Title: Amuc_0694 – HlyD family efflux transporter periplasmic adaptor subunit in Akkermansia muciniphila

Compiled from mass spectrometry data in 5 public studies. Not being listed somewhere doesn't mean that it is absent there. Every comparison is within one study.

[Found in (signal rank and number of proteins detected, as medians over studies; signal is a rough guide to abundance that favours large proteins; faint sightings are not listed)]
* cultured cells	#240 of 710 (3 studies, 200 to 300)
* feces (Mus musculus with Bacteroides caecimuris with Akkermansia muciniphila)	#2200 of 3900 (1 study)

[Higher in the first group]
* feces of gnotobiotic mice colonized with Bacteroides caecimuris | added Akkermansia muciniphila vs Bacteroides caecimuris alone, in control mice | quantified only in wild type, +Akkermansia (n=6)
* feces of gnotobiotic mice colonized with Bacteroides caecimuris | added Akkermansia muciniphila vs Bacteroides caecimuris alone, in Hsp60-deleted mice | quantified only in Hsp60 deletion, +Akkermansia (n=6)

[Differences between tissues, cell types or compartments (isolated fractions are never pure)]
* secreted fractions of Akkermansia muciniphila culture medium | extracellular vesicles vs EV-free supernatant | 3.8-fold lower (n=3)